# Arabidopsis thaliana Cinnamyl alcohol dehydrogenase 5 (CAD5) [O49482]

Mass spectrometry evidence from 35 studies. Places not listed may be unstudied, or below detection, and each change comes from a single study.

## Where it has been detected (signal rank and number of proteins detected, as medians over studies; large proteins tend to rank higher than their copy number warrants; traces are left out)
- cultured cells; rank 360 of 3500 (3 studies, 200 to 980)
- cell suspension culture; rank 1100 of 4800 (1 study)
- root; rank 1100 of 4800 (7 studies, 360 to 2400)
- whole plant; rank 1200 of 4800 (4 studies, 630 to 6300)
- seedling; rank 1200 of 4700 (13 studies, middle half 920 to 1800)
- shoot; rank 2200 of 5200 (4 studies, 1400 to 2400)
- leaf; rank 1900 of 3700 (3 studies, 890 to 2200)
- seedling (Arabidopsis thaliana with Actinacidiphila bryophytorum); rank 1600 of 2400 (1 study)

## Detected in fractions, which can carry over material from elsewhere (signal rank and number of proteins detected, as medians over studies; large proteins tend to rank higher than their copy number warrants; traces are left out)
- hypocotyl, cytosol; rank 200 of 2900 (1 study)
- cell suspension culture, soluble fraction; rank 640 of 6000 (1 study)

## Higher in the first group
- phosphite vs phosphate-starved — Arabidopsis thaliana suspension cell cultures — 1.6× (n=4)
- pNHP1 line vs wild type — leaves of 28-day-old Arabidopsis thaliana plants — 2.4× (n=3)
- pNHP2 line vs wild type — leaves of 28-day-old Arabidopsis thaliana plants — 2.8× (n=3)
- 150 mM NaCl for 2 days vs untreated, in Col-0 — seedlings of Arabidopsis thaliana Col-0 — 1.8× (n=3)
- snap33-1 mutant vs wild type — 12-day-old Arabidopsis thaliana seedlings — 1.9× (n=3)
- var1-1 mutant vs wild type, under cold stress at 12 °C — whole Arabidopsis thaliana plants — 6.7× (n=3)
- nitrogen starvation vs control with nitrogen — Arabidopsis thaliana Col-0 plants — 2.2× (n=4)
- nitrogen starvation vs control with nitrogen, in atg5 knockout — Arabidopsis thaliana plants — 2.3× (n=4)
- nitrogen starvation vs control with nitrogen, in atg7 knockout — Arabidopsis thaliana plants — 2.3× (n=4)
- nitrogen starvation vs control with nitrogen, in atg8 nine-gene mutant — Arabidopsis thaliana plants — 2.1× (n=4)

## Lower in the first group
- phosphate vs phosphite — Arabidopsis thaliana suspension cell cultures — 1.5× (n=4)
- 10 mM KNO3 vs 1 mM KNO3, in Col-0 wild type — roots of 11-day-old Arabidopsis thaliana seedlings — 1.5× (n=4)
- 10 mM KNO3 vs 1 mM KNO3, in nlp7 mutant — roots of 11-day-old Arabidopsis thaliana seedlings — 1.8× (n=4)
- 10 mM KNO3 vs 1 mM KNO3, in anac mutant — roots of 11-day-old Arabidopsis thaliana seedlings — 2.3× (n=3)
- 72 h white light vs 0 h (etiolated) — whole seedlings of Arabidopsis thaliana Col-0 grown 3 days in the dark — 1.6× (n=3)
- 96 h white light vs 0 h (etiolated) — whole seedlings of Arabidopsis thaliana Col-0 grown 3 days in the dark — 1.5× (n=3)